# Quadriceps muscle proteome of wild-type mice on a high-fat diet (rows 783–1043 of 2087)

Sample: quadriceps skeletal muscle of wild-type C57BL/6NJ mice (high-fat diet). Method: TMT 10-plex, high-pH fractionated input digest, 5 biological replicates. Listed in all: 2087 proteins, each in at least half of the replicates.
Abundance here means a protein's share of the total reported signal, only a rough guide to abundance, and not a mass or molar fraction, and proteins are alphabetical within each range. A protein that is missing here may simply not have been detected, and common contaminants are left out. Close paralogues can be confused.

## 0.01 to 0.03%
Symbol	Description
4931406C07Rik	RIKEN cDNA 4931406C07 gene
Abcb7	Iron-sulfur clusters transporter ABCB7, mitochondrial
Abcb8	Mitochondrial potassium channel ATP-binding subunit
Abcc9	ATP-binding cassette sub-family C member 9
Abcf2	ATP-binding cassette sub-family F member 2
Acaa1a	3-ketoacyl-CoA thiolase A, peroxisomal
Acadsb	Short/branched chain specific acyl-CoA dehydrogenase, mitochondrial
Acot9	Acyl-coenzyme A thioesterase 9, mitochondrial
Actr3	Actin-related protein 3
Acyp1	Acylphosphatase
Ak3	GTP:AMP phosphotransferase AK3, mitochondrial
Alad	Delta-aminolevulinic acid dehydratase
Aldoart1	Fructose-bisphosphate aldolase
Amd1	S-adenosylmethionine decarboxylase proenzyme 1
Anp32e	Acidic leucine-rich nuclear phosphoprotein 32 family member E
Anxa1	Annexin A1
Apip	Methylthioribulose-1-phosphate dehydratase
Apoa2	Apolipoprotein A-II
Apoe	Apolipoprotein E
Apoo	MICOS complex subunit Mic26
Aprt	Adenine phosphoribosyltransferase
Arcn1	Coatomer subunit delta
Arfgap2	ADP-ribosylation factor GTPase-activating protein 2
Atad3a	ATPase family AAA domain-containing protein 3A
Atp1b3	Sodium/potassium-transporting ATPase subunit beta-3
Atp2a2	Sarcoplasmic/endoplasmic reticulum calcium ATPase 2
Atp5f1d	ATP synthase F(1) complex subunit delta, mitochondrial
Atp6v1a	V-type proton ATPase catalytic subunit A
B2m	Beta-2-microglobulin
Bin1	Bin1 protein
Blmh	Bleomycin hydrolase
Bpgm	Bisphosphoglycerate mutase
Bphl	Serine hydrolase BPHL
Bsg	Basigin
Btf3	Transcription factor BTF3
C1qbp	Complement component 1 Q subcomponent-binding protein, mitochondrial
Ca2	Carbonic anhydrase 2
Cab39	Calcium-binding protein 39
Cap1	Adenylyl cyclase-associated protein 1
Capns1	Calpain small subunit 1
Cars1	Cysteine--tRNA ligase, cytoplasmic
Cast	Calpastatin
Cavin3	Caveolae-associated protein 3
Cbr4	3-oxoacyl-[acyl-carrier-protein] reductase
Cbx3	Cbx3 protein
Ccdc47	PAT complex subunit CCDC47
Cdh13	Cadherin-13
Cfb	Complement factor B
Cfh	Complement factor H
Chmp2a	Charged multivesicular body protein 2a
Chmp4b	Charged multivesicular body protein 4b
Chordc1	Cysteine and histidine-rich domain-containing protein 1
Cilp	Cartilage intermediate layer protein 1
Cisd3	CDGSH iron-sulfur domain-containing protein 3, mitochondrial
Col4a1	Collagen alpha-1(IV) chain
Copa	Coatomer subunit alpha
Cops3	COP9 signalosome complex subunit 3
Cops5	COP9 signalosome complex subunit 5
Coq3	Ubiquinone biosynthesis O-methyltransferase, mitochondrial
Coq6	Ubiquinone biosynthesis monooxygenase COQ6, mitochondrial
Coq7	5-demethoxyubiquinone hydroxylase, mitochondrial
Cox7a1	Cytochrome c oxidase subunit 7A1, mitochondrial
Cpped1	Serine/threonine-protein phosphatase CPPED1
Crip1	Cysteine-rich protein 1
Cryz	Quinone oxidoreductase
Cstb	Cystatin-B
Cul4a	Cullin-4A
Cyrib	CYFIP-related Rac1 interactor B
Dars1	Aspartate--tRNA ligase, cytoplasmic
Dnaja3	DnaJ homolog subfamily A member 3, mitochondrial
Dnaja4	DnaJ homolog subfamily A member 4
Dnm2	Dynamin-2
Dnpep	Aspartyl aminopeptidase
Dst	Dystonin
Dusp23	Dual specificity protein phosphatase 23
Dync1li1	Cytoplasmic dynein 1 light intermediate chain 1
Dynll2	Dynein light chain 2, cytoplasmic
Edf1	Endothelial differentiation-related factor 1
Ehd4	EH domain-containing protein 4
Eif2s3x	Eukaryotic translation initiation factor 2 subunit 3, X-linked
Eif3e	Eukaryotic translation initiation factor 3 subunit E
Eloc	Elongin-C
Endog	Endonuclease G, mitochondrial
Eno2	Gamma-enolase
Epdr1	Mammalian ependymin-related protein 1
Erp44	Endoplasmic reticulum resident protein 44
Fabp5	Fatty acid-binding protein 5
Fahd1	Oxaloacetate tautomerase FAHD1, mitochondrial
Fhod1	FH1/FH2 domain-containing protein 1
Fkbp1a	Peptidyl-prolyl cis-trans isomerase FKBP1A
Fkbp4	Peptidyl-prolyl cis-trans isomerase FKBP4
Fth1	Ferritin heavy chain
Fxr1	RNA-binding protein FXR1
G3bp1	Ras GTPase-activating protein-binding protein 1
Gdi1	Rab GDP dissociation inhibitor alpha
Glul	Glutamine synthetase
Gnb2	Guanine nucleotide-binding protein G(I)/G(S)/G(T) subunit beta-2
Gpx1	Glutathione peroxidase 1
Gpx3	Glutathione peroxidase 3
Gripap1	GRIP1-associated protein 1
Gsta4	Glutathione S-transferase A4
Gstk1	Glutathione S-transferase kappa 1
Gstz1	Maleylacetoacetate isomerase
H3-3a	Histone H3.3
Hars1	Histidine--tRNA ligase, cytoplasmic
Hint2	Adenosine 5'-monophosphoramidase HINT2
Hmgcl	Hydroxymethylglutaryl-CoA lyase, mitochondrial
Hnrnpc	Heterogeneous nuclear ribonucleoproteins C1/C2
Hsd17b4	Peroxisomal multifunctional enzyme type 2
Hsdl2	Hydroxysteroid dehydrogenase-like protein 2
Hspa1a	Heat shock 70 kDa protein 1A
Hspb2	Heat shock protein beta-2
Hspb6	Heat shock protein beta-6
Huwe1	E3 ubiquitin-protein ligase HUWE1
Iars2	Isoleucine--tRNA ligase, mitochondrial
Ighg2b	Immunoglobulin heavy constant gamma 2B
Impa1	Inositol-1-monophosphatase
Inmt	Indolethylamine N-methyltransferase
Iqgap1	Ras GTPase-activating-like protein IQGAP1
Isoc2a	Isochorismatase domain-containing protein 2A
Itga7	Integrin alpha-7
Itpa	Inosine triphosphate pyrophosphatase
Kera	Keratocan
Kpnb1	Importin subunit beta-1
Kyat3	Kynurenine--oxoglutarate transaminase 3
Map2k1	Dual specificity mitogen-activated protein kinase kinase 1
Map2k4	Dual specificity mitogen-activated protein kinase kinase 4
Map2k6	Dual specificity mitogen-activated protein kinase kinase 6
Map3k20	Mitogen-activated protein kinase kinase kinase 20
Mapk1	Mitogen-activated protein kinase 1
Mapre1	Microtubule-associated protein RP/EB family member 1
Mapre3	Microtubule-associated protein RP/EB family member 3
Mars	Methionine--tRNA ligase, cytoplasmic
Mavs	Mitochondrial antiviral-signaling protein
Mbnl1	Muscleblind-like protein 1
Mcpt4	Mast cell protease 4
Mcts1	Malignant T-cell-amplified sequence 1
Mdp1	Magnesium-dependent phosphatase 1
Mmut	Methylmalonyl-CoA mutase, mitochondrial
Mospd1	Motile sperm domain-containing protein 1
Mpc1	Mitochondrial pyruvate carrier 1
Msn	Moesin
Msrb3	Peptide-methionine (R)-S-oxide reductase
Mtap	S-methyl-5'-thioadenosine phosphorylase
Mtarc2	Mitochondrial amidoxime reducing component 2
Mtch2	Mitochondrial carrier homolog 2
Mtln	Mitoregulin
Mtm1	Myotubularin
Mtx2	Metaxin-2
Mvp	Major vault protein
Mybpc1	Myosin-binding protein C, slow-type
Myl4	Myosin light chain 4
Myl6	Myosin light polypeptide 6
Myl6b	Myosin light chain 6B
Napa	Alpha-soluble NSF attachment protein
Naxd	ATP-dependent (S)-NAD(P)H-hydrate dehydratase
Ndufa3	NADH dehydrogenase [ubiquinone] 1 alpha subcomplex subunit 3
Ndufb6	NADH dehydrogenase [ubiquinone] 1 beta subcomplex subunit 6
Ndufb8	NADH dehydrogenase [ubiquinone] 1 beta subcomplex subunit 8, mitochondrial
Nedd8	Ubiquitin-like protein NEDD8
Nefl	Neurofilament light polypeptide
Nefm	Neurofilament medium polypeptide
Nek7	Serine/threonine-protein kinase Nek7
Nexn	Nexilin
Nid2	Nidogen-2
Nos1	Nitric oxide synthase, brain
Nploc4	Nuclear protein localization protein 4 homolog
Oxsr1	Serine/threonine-protein kinase OSR1
Pafah1b2	Platelet-activating factor acetylhydrolase IB subunit beta
Palld	Palladin
Pam16	Mitochondrial import inner membrane translocase subunit TIM16
Pank4	4'-phosphopantetheine phosphatase
Pdcl3	Phosducin-like protein 3
Pdlim1	PDZ and LIM domain protein 1
Pfdn2	Prefoldin subunit 2
Pgam1	Phosphoglycerate mutase 1
Pgm1	Phosphoglucomutase-1
Picalm	Phosphatidylinositol-binding clathrin assembly protein
Pitrm1	Presequence protease, mitochondrial
Plin3	Perilipin-3
Pmpca	Mitochondrial-processing peptidase subunit alpha
Podxl	Podocalyxin
Pon3	Serum paraoxonase/lactonase 3
Ppme1	Protein phosphatase methylesterase 1
Ppp3ca	Protein phosphatase 3 catalytic subunit alpha
Ppp5c	Serine/threonine-protein phosphatase 5
Prkab2	5'-AMP-activated protein kinase subunit beta-2
Prkar1a	cAMP-dependent protein kinase type I-alpha regulatory subunit
Prkcsh	Glucosidase 2 subunit beta
Prpsap1	Phosphoribosyl pyrophosphate synthase-associated protein 1
Psmb3	Proteasome subunit beta type-3
Psmb6	Proteasome subunit beta type-6
Psmb7	Proteasome subunit beta type-7
Psmd12	26S proteasome non-ATPase regulatory subunit 12
Psmd13	26S proteasome non-ATPase regulatory subunit 13
Psmd6	26S proteasome non-ATPase regulatory subunit 6
Psmd8	26S proteasome non-ATPase regulatory subunit 8
Pter	N-acetyltaurine hydrolase
Ptges3	Prostaglandin E synthase 3
Ptgr2	Prostaglandin reductase 2
Ptpn11	Tyrosine-protein phosphatase non-receptor type 11
Rab1a	Ras-related protein Rab-1A
Rpl13a	Large ribosomal subunit protein uL13
Rpl18a	Large ribosomal subunit protein eL20
Rpl19	Large ribosomal subunit protein eL19
Rpl3	Large ribosomal subunit protein uL3
Rpl32	Large ribosomal subunit protein eL32
Rpl34	Large ribosomal subunit protein eL34
Rpl35a	Large ribosomal subunit protein eL33
Rps15	Small ribosomal subunit protein uS19
Rps15a	Small ribosomal subunit protein uS8
Rps21	Small ribosomal subunit protein eS21
Rps29	Small ribosomal subunit protein uS14
Rps5	Small ribosomal subunit protein uS7
Rps6kb2	Ribosomal protein S6 kinase beta-2
Rrbp1	Ribosome-binding protein 1
RTRAF	RNA transcription, translation and transport factor protein
Sacm1l	Phosphatidylinositol-3-phosphatase SAC1
Sars	Seryl-aminoacyl-tRNA synthetase
Sccpdh	Saccharopine dehydrogenase-like oxidoreductase
Scn4a	Sodium channel protein
Sec22b	Vesicle-trafficking protein SEC22b
Sept7	Septin-7
Serbp1	Plasminogen activator inhibitor 1 RNA-binding protein
Serpina1d	Alpha-1-antitrypsin 1-4
Serpina3n	Serine protease inhibitor A3N
Skp1	S-phase kinase-associated protein 1
Slc27a1	Long-chain fatty acid transport protein 1
Sncg	Gamma-synuclein
Snd1	Staphylococcal nuclease domain-containing protein 1
Sqor	Sulfide:quinone oxidoreductase, mitochondrial
Stat5b	Signal transducer and activator of transcription 5B
Sugt1	Protein SGT1 homolog
Syncrip	Heterogeneous nuclear ribonucleoprotein Q
Sypl2	Synaptophysin-like protein 2
Tagln2	Transgelin-2
Tars3	Threonine--tRNA ligase 2, cytoplasmic
Thop1	Thimet oligopeptidase
Tmed10	Transmembrane emp24 domain-containing protein 10
Tmpo	Lamina-associated polypeptide 2, isoforms beta/delta/epsilon/gamma
Tom1	Target of Myb protein 1
Trim54	Tripartite motif-containing protein 54
Trip10	Cdc42-interacting protein 4
Tsfm	Elongation factor Ts, mitochondrial
Tubb5	Tubulin beta-5 chain
Txlnb	Beta-taxilin
Txndc17	Thioredoxin domain-containing protein 17
Txnl1	Thioredoxin-like protein 1
Ubac1	Ubiquitin-associated domain-containing protein 1
Ube2d2	Ubiquitin-conjugating enzyme E2 D2
Ube2v2	Ubiquitin-conjugating enzyme E2 variant 2
Ucp3	Putative mitochondrial transporter UCP3
Uqcr10	Cytochrome b-c1 complex subunit 9
Uqcrh	Cytochrome b-c1 complex subunit 6, mitochondrial
Uso1	General vesicular transport factor p115
Usp14	Ubiquitin carboxyl-terminal hydrolase
Vps13a	Intermembrane lipid transfer protein VPS13A
Wars1	Tryptophan--tRNA ligase, cytoplasmic
Xdh	Xanthine dehydrogenase/oxidase
Xirp2	Xin actin-binding repeat-containing protein 2
Ywhaz	14-3-3 protein zeta/delta